# RHTO_05684, DnaJ family protein, Rhodotorula toruloides

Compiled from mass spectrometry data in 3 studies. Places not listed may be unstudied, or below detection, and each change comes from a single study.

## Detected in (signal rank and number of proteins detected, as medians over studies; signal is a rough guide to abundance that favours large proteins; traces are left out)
cultured cells [no. 980 of 2800 (3 studies, 940 to 1600)]

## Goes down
Rhodotorula toruloides CBS 14 cells grown in batch bioreactor cultures under nitrogen limitation | xylose vs glucose as sole carbon source | 1.5× (n=3)
Rhodotorula toruloides cells grown on xylose in batch bioreactors | 120 h stationary phase vs 48 h exponential phase | 1.8× (n=3)
Rhodotorula toruloides cells grown on xylose in batch bioreactors | 168 h late stationary phase vs 48 h exponential phase | 2.3× (n=3)